**GM3 22:0**

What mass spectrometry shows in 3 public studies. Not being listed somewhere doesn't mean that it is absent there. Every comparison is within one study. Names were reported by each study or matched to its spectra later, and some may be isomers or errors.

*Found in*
  epididymal adipose tissue (Mus musculus); 1 study
  liver (Mus musculus); 1 study
  entorhinal cortex (Mus musculus); 1 study
  primary visual cortex (Mus musculus); 1 study

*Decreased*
  aged (112 weeks) vs young (8 weeks), in liver of male C57BL/6J mice: 1.6-fold (n=5)